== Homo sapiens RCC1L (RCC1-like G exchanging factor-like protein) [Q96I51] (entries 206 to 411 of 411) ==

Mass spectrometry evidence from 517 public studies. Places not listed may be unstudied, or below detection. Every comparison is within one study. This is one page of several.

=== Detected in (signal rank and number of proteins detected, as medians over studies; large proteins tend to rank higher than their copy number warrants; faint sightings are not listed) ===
• glioma stem cells	#4200 of 8500 (2 studies, 3800 to 4500)
• HUVEC-CS cells	#3500 of 5900 (1 study)
• Calu-3 cells (Homo sapiens with Severe acute respiratory syndrome coronavirus 2)	#3900 of 7500 (2 studies, 3700 to 4100)
• OCI-AML2 cells	#3600 of 6100 (1 study)
• A549 cells (Homo sapiens with Influenza B virus)	#3300 of 5300 (1 study)
• OCI-Ly1 cells	#4100 of 7900 (1 study)
• SK-MEL-147 cells	#4100 of 8000 (1 study)
• KBM-7 cells	#4000 of 7500 (1 study)
• PC-3 cells	#3900 of 7200 (6 studies, 2900 to 4500)
• neural progenitor cells	#4000 of 7500 (2 studies, 3500 to 4400)
• SNU-C5 cells	#4100 of 8000 (1 study)
• MDA-MB-468 cells	#3800 of 6700 (3 studies, 3700 to 4300)
• LGG275 astrocytoma cells	#3400 of 5300 (1 study)
• cortical organoids	#3600 of 6100 (1 study)
• leukemic stem/progenitor cells	#4100 of 7800 (1 study)
• glioblastoma cells	#3900 of 7200 (3 studies, 2200 to 4700)
• microglia	#4000 of 7200 (1 study)
• A549-ACE2 cells	#3300 of 5100 (3 studies, 2400 to 4400)
• SET-2 cells	#3600 of 5900 (1 study)
• RS4;11 cells	#3600 of 5800 (1 study)
• MV4-11 cells	#3800 of 6700 (5 studies, 3000 to 4200)
• LP-1 cells	#4200 of 8100 (1 study)
• LX-2 cells	#4000 of 7300 (2 studies, 3200 to 4800)
• MEG-01 cells	#4000 of 7300 (2 studies, 4000 to 4100)
• OVCAR-8 cells	#3900 of 6600 (1 study)
• H441 cells	#4200 of 7700 (2 studies, 4000 to 4400)
• lentoid bodies	#4400 of 8700 (1 study)
• tumor pericytes	#3600 of 5600 (1 study)
• AMO-1 cells	#3500 of 5300 (1 study)
• IGROV1 cells	#3400 of 5200 (1 study)
• MDA-MB-231-LM2 cells	#3600 of 5600 (1 study)
• THP-1 cells (Homo sapiens with Semliki Forest virus)	#3400 of 4900 (1 study)
• mobilized peripheral blood CD34+ cells	#4400 of 8300 (1 study)
• SUM159PT cells	#3600 of 5600 (3 studies, 3500 to 3800)
• Huh7 cells (Homo sapiens with MERS coronavirus)	#4000 of 6900 (1 study)
• LM3 cells	#3500 of 5300 (1 study)
• NCI-H292 cells	#3700 of 6000 (1 study)
• NIH:OVCAR-3 cells	#3400 of 4900 (1 study)
• iPSC-derived cardiomyocytes	#3800 of 6200 (3 studies, 3200 to 4000)
• jejunal enterocytes	#3800 of 6200 (1 study)
• COR-L24 cells	#4500 of 8500 (1 study)
• MDA-MB-231 cells	#3900 of 6400 (13 studies, middle half 3000 to 4000)
• PL-21 cells	#3700 of 5700 (1 study)
• cultured breast cell line	#4000 of 6900 (1 study)
• vertebra bone marrow	#3600 of 5400 (1 study)
• breast	#3700 of 5900 (1 study)
• PNT1A cells	#3600 of 5300 (1 study)
• Hep3B2.1-7 cells	#4000 of 6600 (1 study)
• melanoma	#4200 of 7300 (1 study)
• EOL-1 cells	#3800 of 5900 (1 study)
• memory T cells	#3700 of 5500 (1 study)
• SNU-423 cells	#4000 of 6600 (1 study)
• MAST109 cells	#4600 of 8700 (1 study)
• placenta barrier model	#4200 of 7200 (1 study)
• SK-N-BE(2) cells (Homo sapiens with Human alphaherpesvirus 3)	#3700 of 5600 (1 study)
• SK-N-BE(2) cells	#4000 of 6600 (2 studies, 3300 to 4700)
• Mast97 cells	#4600 of 8700 (1 study)
• colon cancer cells	#3900 of 6100 (1 study)
• U-937 cells	#3900 of 6100 (2 studies, 3400 to 4400)
• UT-7 cells	#3800 of 5900 (1 study)
• LPS141 cells	#4600 of 8200 (1 study)
• ovarian clear cell carcinoma cells	#3900 of 6100 (1 study)
• OE33 cells	#3700 of 5500 (1 study)
• CD34+ hematopoietic stem/progenitor cells	#4200 of 7000 (1 study)
• HAP1 cells	#4300 of 7200 (8 studies, middle half 3900 to 4700)
• HMy2.C1R cells	#4500 of 7700 (1 study)
• cultured adipocytes	#3900 of 6000 (1 study)
• A549 cells (Homo sapiens with Influenza A virus)	#4700 of 8600 (3 studies, 3400 to 5200)
• DLD-1 cells	#4800 of 8900 (3 studies, 4100 to 5500)
• fibroblasts	#4400 of 7300 (3 studies, 2700 to 4500)
• VL-17A cells	#4000 of 6100 (1 study)
• kidney tubular epithelial cells	#5000 of 9200 (1 study)
• cholangiocytes	#4500 of 7500 (1 study)
• HUVEC	#4800 of 8500 (3 studies, 3700 to 5700)
• mesenchymal stem cells	#4400 of 7200 (2 studies, 3600 to 5100)
• U1 cells (Homo sapiens with Human immunodeficiency virus 1)	#4200 of 6400 (1 study)
• VCaP cells	#4400 of 7100 (1 study)
• Flp-In T-REx 293 cells	#4700 of 8300 (1 study)
• KCNR cells	#4900 of 8700 (1 study)
• colorectal cancer organoids	#4200 of 6300 (2 studies, 4100 to 4200)
• left ventricle	#4100 of 6200 (3 studies, 3000 to 4700)
• differentiated neural progenitor cells	#4000 of 5900 (1 study)
• luminal progenitor cells	#4000 of 5800 (1 study)
• HFFF-TERT fibroblasts (Homo sapiens with Human betaherpesvirus 5)	#4600 of 7800 (1 study)
• cardiac endothelial cells	#4800 of 8400 (1 study)
• transplanted colon organoids	#4300 of 6700 (1 study)
• myocardium	#4100 of 6000 (1 study)
• CD8+ CAR-T cells	#4200 of 6400 (1 study)
• dermal fibroblasts	#4300 of 6400 (3 studies, 3800 to 4800)
• jejunal mucosa	#4300 of 6400 (1 study)
• A673 cells	#4200 of 6300 (1 study)
• EGI-1 cells	#4100 of 5800 (1 study)
• DAOY cells	#4500 of 7000 (1 study)
• fibroblasts (Homo sapiens with Murine respirovirus)	#4600 of 7300 (1 study)
• Ewing sarcoma cells	#4600 of 7300 (1 study)
• brain endothelial cells	#5000 of 8500 (1 study)
• iPSC-derived neural cells	#4900 of 8300 (1 study)
• urothelial cells	#4700 of 7500 (1 study)
• jejunal enteroids	#4500 of 6700 (1 study)
• blood outgrowth endothelial cells	#5000 of 8300 (1 study)
• urothelial cells (Homo sapiens with BK polyomavirus)	#4700 of 7500 (1 study)
• tumor	#4300 of 6200 (1 study)
• Flp-In 293 cells	#4800 of 7700 (1 study)
• fibroblasts (Homo sapiens with human cytomegalovirus)	#4500 of 6600 (1 study)
• BJ-5ta cells	#4400 of 6400 (1 study)
• aortic endothelial cells	#5100 of 8600 (1 study)
• HEK293 Flp-In cells	#5100 of 8400 (1 study)
• NALM-6 cells	#5000 of 8100 (1 study)
• Jurkat cells	#4900 of 7500 (1 study)
• lung endothelial cells	#5200 of 8500 (1 study)
• colorectal tumor	#5600 of 10000 (1 study)
• 1BR3-hTERT cells	#4900 of 7400 (1 study)
• kidney endothelial cells	#5200 of 8500 (1 study)
• osteosarcoma cells	#4800 of 7100 (1 study)
• endothelial colony forming cells	#5200 of 8300 (1 study)
• BT-20 cells	#5100 of 8100 (1 study)
• iPSC-derived cardiac cells	#4700 of 6800 (1 study)
• liver endothelial cells	#5300 of 8400 (1 study)
• osteoblasts	#4900 of 7100 (1 study)
• hTERT RPE-1 cells	#5100 of 7800 (2 studies, 4800 to 5500)
• medulloblastoma	#5300 of 8200 (1 study)
• medulloblastoma tumor	#5400 of 8300 (1 study)
• BT-549 cells	#5200 of 7500 (1 study)
• iPSC-derived dopaminergic neurons	#5600 of 8800 (1 study)
• induced neurons	#5800 of 8700 (2 studies, 4700 to 6900)
• OPM-2 cells	#5600 of 8100 (1 study)

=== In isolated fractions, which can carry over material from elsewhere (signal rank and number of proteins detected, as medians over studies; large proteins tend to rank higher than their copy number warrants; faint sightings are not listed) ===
• K562 cells, mitochondria	#180 of 3100 (1 study)
• HEK293 cells, exported nanoparticle-condensate complexes	#370 of 2500 (1 study)
• K562 cells, mitochondria soluble fraction	#460 of 2200 (1 study)
• HAP1 cells, mitochondria	#570 of 2700 (1 study)
• HEK293T cells, mitochondria	#580 of 2700 (2 studies, 510 to 650)
• SH-SY5Y cells, mitochondria	#750 of 3000 (1 study)
• HEK293 cells, nucleoplasm	#970 of 4000 (1 study)
• HEK293 cells, mitochondria	#1300 of 4900 (2 studies, 760 to 1900)
• K562 cells, NP-40-soluble fraction	#1500 of 5400 (1 study)

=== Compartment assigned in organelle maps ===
• mitochondrion	U2OS cells, Flp-In 293 cells, MRC-5 cells, fibroblasts, liver, HEK293 cells, SGBS adipocytes, THP-1 cells, iNeurons, A549 cells

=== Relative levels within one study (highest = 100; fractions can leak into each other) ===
• HCC2157 cells 100, MDA-MB-231 cells 75, BT-549 cells 61, MDA-MB-453 cells 58, down to HCC1937 cells 50
• KG-1 cells 100, MM6 cells 77, NB4 cells 76, OCI-AML3 cells 74, down to HEL92.1.7 cells 34
• SU.86.86 cells 100, KYSE-270 cells 44, TT cells 43, COR-L24 cells 22
• HEK293T cells 100, CAL-33 cells 88, SK-N-AS cells 79, Jurkat cells 7
• SK-MEL-2 cells 100, K562 cells 82, NCI-H1975 cells 75, NCI-H2030 cells 60, down to Jurkat cells 27
• AsPC-1 cells 100, MIA PaCa-2 cells 57, PANC-1 cells 51, Panc 10.05 cells 41, down to SW1990 cells 10
• K562 cells 100, LNCaP cells 58, MCF7 cells 42, HEK293 cells 29, down to Jurkat cells 3
• NOMO-1 cells 100, K562 cells 48, MOLM-16 cells 38
• fractions of HEK293T cells: REEP5-positive ER membrane vesicles 100, microsomes 25, whole 16
• fractions of MDA-MB-231 cells: motile vesicles 100, blebbisomes 47, large extracellular vesicles 22, small extracellular vesicles 19

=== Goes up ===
• 22Rv1 prostate cancer cells vs benign RWPE-1 cells, both in MEM, in human 22Rv1 prostate cancer cells vs human RWPE-1 benign prostate epithelial cells: 3.2× (n=3)
• thalidomide-degrader-resistant vs parental, in human A1847 ovarian cancer cells: quantified only in Thal-resistant (n=4)
• rosiglitazone vs solvent control, in adipocytes differentiated in culture from stromal vascular fraction cells of human subcutaneous adipose tissue: 2.2× (n=7)
• HCMV infection (72 h) vs mock, in wild-type cells, in human HFF-1 foreskin fibroblasts: 1.5× (n=4)
• day 5 vs day 3 of doxycycline-induced NGN3 differentiation, in human NGN3-inducible iPSC-derived neurons (NGN3m line) differentiated in culture: 1.8× (n=3)
• day 7 of differentiation vs day 0 iPSCs, in human Ff-I01 iPSCs differentiated into hepatocyte-like cells in 2D culture: 1.3× (n=3)
• day 13 of differentiation vs day 0 iPSCs, in human Ff-I01 iPSCs differentiated into hepatocyte-like cells in 2D culture: 1.5× (n=3)
• day 17 of differentiation vs day 0 iPSCs, in human Ff-I01 iPSCs differentiated into hepatocyte-like cells in 2D culture: 1.9× (n=2)
• imatinib-resistant ImR vs parental K562, both drug-free, in human K562 chronic myeloid leukemia cells and their imatinib-resistant derivative ImR: 1.3× (n=4)
• hepatocellular carcinoma tumor vs adjacent non-tumor tissue, in liver tissue from patients with hepatocellular carcinoma: 1.9× (n=124)
• lymphocyte-rich hepatocellular carcinoma vs adjacent normal tissue, in formalin-fixed paraffin-embedded liver tissue from patients with hepatocellular carcinoma: 1.6× (n=13)
• LNCaP prostate cancer cells vs benign RWPE-1 cells, both in MEM, in human LNCaP prostate cancer cells vs human RWPE-1 benign prostate epithelial cells: 1.8× (n=3)
• co-culture with neural progenitor cells vs spheroids alone, in human MCF-7 breast cancer cells FACS-sorted from 3D spheroids: 1.6× (n=4)
• PC3 prostate cancer cells vs benign RWPE-1 cells, both in MEM, in human PC3 prostate cancer cells vs human RWPE-1 benign prostate epithelial cells: 1.7× (n=3)
• enlarged cells vs contact-inhibited cells, both in palbociclib for 6 days, in human RPE1 cells arrested in G1 with palbociclib: 1.7× (n=3)
• retinoic acid (7 days) vs vehicle, in human SH-SY5Y neuroblastoma cells: quantified only in RA 7 d (n=3)
• retinoic acid in 10% FBS for 6 days vs undifferentiated, in human SH-SY5Y neuroblastoma cells: 1.9× (n=3)
• MVA infection (12 h) vs mock-infected (12 h), in PMA-differentiated human THP-1 macrophages: 1.3× (n=2)
• TBXT-inhibiting DARPin D4 vs control DARPin E3_5, both with non-targeting sgRNA, in human UM-Chor1 chordoma cells expressing Cas9: 1.5× (n=3)

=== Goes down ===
• PeS-9 (4 µM, 48 h) vs DMSO vehicle, in human 22Rv1 prostate cancer cells: 1.6× (n=3)
• RS-35d (20 µM, 24 h) vs DMSO vehicle, in human BxPC-3 pancreatic ductal adenocarcinoma cells: quantified only in Control (n=3)
• cortical organoids (IDMA medium) vs undifferentiated iPSCs, in 10-week cortical organoids differentiated from human induced pluripotent stem cells vs human induced pluripotent stem cells (UCLiOO017-A-1 line): 1.8× (n=3)
• cortical organoids (BrainPhys medium) vs undifferentiated iPSCs, in 10-week cortical organoids differentiated from human induced pluripotent stem cells vs human induced pluripotent stem cells (UCLiOO017-A-1 line): 1.9× (n=3)
• 14 days of differentiation (PBS) vs undifferentiated, in human neural stem cells differentiated in culture for 14 days vs human neural stem cells in culture: 1.8× (n=3)
• GC7 vs untreated, in human DU145 prostate cancer cells: 1.8× (n=3)
• embryoid body differentiation vs undifferentiated stem cells, in embryoid bodies differentiated from human HS980 embryonic stem cells vs human HS980 embryonic stem cells: 1.4× (n=3)
• 5 µM FRB44 vs untreated, in patient-derived GNS166 glioma stem cells cultured as adherent neural stem cell cultures: 1.5× (n=4)
• 5 µM FRB56 vs untreated, in patient-derived GNS166 glioma stem cells cultured as adherent neural stem cell cultures: 1.6× (n=4)
• doxycycline-induced SPG7 E409Q vs uninduced (DMSO), in human HEK cells with inducible His-tagged SPG7: 1.9× (n=5)
• elesclomol with CuCl2 vs vehicle (DMSO), in human HT-1080 fibrosarcoma cells: 1.5× (n=3)
• day 6 vs day 0 of neuronal differentiation, in H9 human embryonic stem cells differentiating into induced neurons by NGN2 induction: 1.5× (n=2)
• day 12 vs day 0 of neuronal differentiation, in H9 human embryonic stem cells differentiating into induced neurons by NGN2 induction: 1.4× (n=2)
• day 7 of neuronal induction vs undifferentiated iPSCs, in human iPSC-derived cells carrying doxycycline-inducible NGN2, cultured feeder-free: 1.8× (n=3)
• day 14 of neuronal induction vs undifferentiated iPSCs, in human iPSC-derived cells carrying doxycycline-inducible NGN2, cultured feeder-free: 1.6× (n=3)
• passage 0 vs day 17 of differentiation, in human induced pluripotent stem cells differentiated into keratinocytes in culture: 1.6× (n=5)
• day 10 of neuronal differentiation vs undifferentiated iPSCs, in human KOLF2.1J iPSCs differentiated into neurons in culture: 2× (n=5)
• day 14 of neuronal differentiation vs undifferentiated iPSCs, in human KOLF2.1J iPSCs differentiated into neurons in culture: 2.5× (n=5)
• day 21 of neuronal differentiation vs undifferentiated iPSCs, in human KOLF2.1J iPSCs differentiated into neurons in culture: 2.5× (n=5)
• day 28 of neuronal differentiation vs undifferentiated iPSCs, in human KOLF2.1J iPSCs differentiated into neurons in culture: 5.1× (n=5)
• day 3 vs day 0 of doxycycline-induced NGN3 differentiation, in human NGN3-inducible iPSC-derived neurons (NGN3m line) differentiated in culture: 1.9× (n=3)
• ATP6V1E1 knockdown vs non-targeting control, in lysosomes isolated by Lyso-IP from human K562 CRISPRi cells (total lysosomal extract): 1.3× (n=3)
• differentiation day 1 (24 h) vs proliferating myoblasts (day -1), in immortalized human KM155C25 skeletal muscle satellite cells: 1.3× (n=3)
• day 15 of differentiation vs day 0, wild type, in human LUHMES cells differentiated towards neurons in culture: 1.8× (n=3)
• long-term estrogen deprivation vs parental regular medium, in human MCF7 breast cancer cells: 1.6× (n=3)
• TR-57 (150 nM, 48 h) vs DMSO vehicle, in human MDA-MB-231 triple-negative breast cancer cells: 2.5× (n=11)
• 5 uM brequinar (7 days) vs DMSO, in human PaTu-8902 pancreatic cancer cells: 1.5× (n=3)
• 10 µM TBBPA vs DMSO (8 days), in in vitro differentiated human SGBS adipocytes: 2.3× (n=4)
• 10 µM TCBPA vs DMSO (8 days), in in vitro differentiated human SGBS adipocytes: 1.8× (n=4)
• MZ1-resistant vs parental, in human SUM159 breast cancer cells: 2× (n=4)

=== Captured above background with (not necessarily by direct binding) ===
• EYA4-APEX vs cytosolic APEX, in APEX proximity-labelling streptavidin pull-downs from human HEK293 cells expressing mu-opioid receptor: 5.6× (n=3)
• MTS-APEX2 labelling pull-down vs negative control, in streptavidin pull-downs of biotin-labelled proteins from human HEK293 cells expressing mitochondrial matrix-targeted APEX2: 6.8× (n=3)
• anti-SSBP1 antibody vs control IgG, in antibody-guided proximity-labeling pull-downs from human HEK293T cells: quantified only in SSBP1 antibody (n=3)
• anti-TOMM20 antibody vs control IgG, in antibody-guided proximity-labeling pull-downs from human HEK293T cells: 6.4× (n=3)
• NDUFAB1-FLAG pull-down vs wild-type control pull-down, in anti-FLAG pull-downs from human HEK293T cells: 3.5× (n=3)
• anti-HTT antibody pull-down vs anti-GFP antibody pull-down, in anti-immunoprecipitates from human iPSC-derived striatal neurons: 2× (n=12)
• AS25 monobody pull-down vs HA4 Y87A control monobody pull-down, in streptavidin pull-downs with biotinylated monobodies from human K562 cell lysate: quantified only in AS25 (n=3)

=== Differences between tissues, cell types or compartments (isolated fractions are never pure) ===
• foreskin fibroblasts vs HS980 embryonic stem cells, in Homo sapiens: 1.4× lower (n=3)
• hepatic stellate cells vs hepatocytes, in Homo sapiens: 5.2× lower (n=3)
• liver sinusoidal endothelial cells vs hepatocytes, in Homo sapiens: 2.8× lower (n=3)
• MoVes vs small EVs, in extracellular vesicles from human MDA-MB-231 breast cancer cells: 5.3× higher (n=3)